putative calmodulin (TGGT1_269442), Toxoplasma gondii

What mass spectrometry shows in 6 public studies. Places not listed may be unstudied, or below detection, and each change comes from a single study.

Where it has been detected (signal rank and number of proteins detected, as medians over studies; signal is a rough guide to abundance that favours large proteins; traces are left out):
cultured cells	#390 of 2600 (1 study)
tachyzoites	#730 of 4400 (3 studies, 640 to 1200)

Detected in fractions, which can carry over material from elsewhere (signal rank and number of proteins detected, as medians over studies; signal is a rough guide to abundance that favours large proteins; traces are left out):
tachyzoites, cytoskeleton	#46 of 980 (1 study)

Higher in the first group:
cultured human cells | Toxoplasma gondii infection vs uninfected | quantified only in infected (n=6)